## Necap1 – Adaptin ear-binding coat-associated protein 1, Rattus norvegicus

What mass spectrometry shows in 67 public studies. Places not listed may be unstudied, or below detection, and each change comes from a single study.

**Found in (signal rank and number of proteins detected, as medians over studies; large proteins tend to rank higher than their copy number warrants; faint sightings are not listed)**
  cerebellar white matter	rank 280 of 4900 (1 study)
  cerebellum molecular layer	rank 300 of 5100 (1 study)
  cerebral cortex	rank 280 of 3900 (1 study)
  frontal cortex	rank 660 of 5800 (2 studies, 240 to 1100)
  brain	rank 530 of 3200 (9 studies, middle half 440 to 710)
  medial amygdala	rank 640 of 4500 (1 study)
  visual cortex	rank 420 of 1900 (1 study)
  spinal cord	rank 760 of 5500 (4 studies, 470 to 1200)
  hippocampus	rank 670 of 4200 (10 studies, middle half 540 to 710)
  PC12 cells	rank 620 of 3600 (3 studies, 620 to 1000)
  trigeminal ganglion	rank 740 of 4800 (1 study)
  neocortex	rank 680 of 3300 (1 study)
  lateral septum	rank 760 of 3800 (1 study)
  nucleus accumbens	rank 1000 of 5900 (2 studies, 800 to 1200)
  medial prefrontal cortex	rank 940 of 4500 (1 study)
  INS-1E cells	rank 1500 of 10000 (1 study)
  cortical neurons	rank 960 of 3300 (2 studies, 520 to 1400)
  INS-1 832/13 cells	rank 960 of 3200 (1 study)
  submandibular gland	rank 1400 of 4700 (1 study)
  INS-1 cells	rank 1400 of 5000 (1 study)
  spinal dorsal horn	rank 860 of 1700 (1 study)
  cultured neuronal cells	rank 1800 of 6300 (1 study)
  primitive heart tube	rank 2100 of 7100 (1 study)
  lung	rank 2200 of 6400 (2 studies, 1600 to 2700)
  cardiomyocytes	rank 1900 of 4000 (3 studies, 1800 to 2100)
  liver	rank 1800 of 3300 (6 studies, 1400 to 2900)
  heart primordium	rank 2700 of 7200 (1 study)
  bone marrow mesenchymal stromal cells	rank 2900 of 7300 (1 study)
  kidney	rank 2500 of 5100 (5 studies, 1700 to 2800)
  prostate	rank 2200 of 3900 (1 study)
  oligodendrocyte precursor cells	rank 2200 of 3400 (1 study)
  RCS cells	rank 2200 of 3400 (1 study)
  NR8383 cells	rank 3000 of 6000 (1 study)
  testis	rank 2600 of 4200 (2 studies, 1600 to 3500)
  atrial cardiomyocytes	rank 2800 of 4400 (1 study)
  neurointermediate lobe of pituitary	rank 3900 of 7400 (2 studies, 3500 to 4200)
  right atrium	rank 3600 of 5700 (1 study)
  heart	rank 3900 of 6500 (2 studies, 3700 to 4100)
  left atrium	rank 3900 of 5600 (1 study)

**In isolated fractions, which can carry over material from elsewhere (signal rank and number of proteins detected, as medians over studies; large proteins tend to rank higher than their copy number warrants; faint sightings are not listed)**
  striatum, membranes	rank 300 of 2400 (1 study)
  hippocampus, synaptosomes	rank 360 of 2100 (1 study)
  hippocampus, synaptoneurosomes	rank 500 of 3800 (1 study)
  INS-1E cells, cytoplasm	rank 990 of 6800 (1 study)
  frontal cortex, synaptosomes	rank 1100 of 6700 (1 study)
  INS-1E cells, nucleus	rank 1800 of 9300 (1 study)

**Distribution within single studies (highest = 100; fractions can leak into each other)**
  brain 100, liver 9, testis 9, lung 7, down to spleen 4
  fractions of INS-1E cells: cytoplasm 100, whole 47, nucleus 47, membranes 19

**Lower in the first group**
  4 h after 13.5 min ischemia-reperfusion vs early time point, without preconditioning [left ventricular myocardium of adult male Sprague-Dawley rats]: 1.4× (n=8)
  Torin1 vs untreated, wild type [rat RCS chondrosarcoma cells]: 1.5× (n=4)

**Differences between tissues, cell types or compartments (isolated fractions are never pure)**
  cytoplasm vs total lysate [Rattus norvegicus INS-1E cells]: 1.6× higher (n=3)
  membrane fraction vs total lysate [Rattus norvegicus INS-1E cells]: 3× lower (n=3)
  liver vs brain [Rattus norvegicus]: 11× lower (n=8, technical repeats)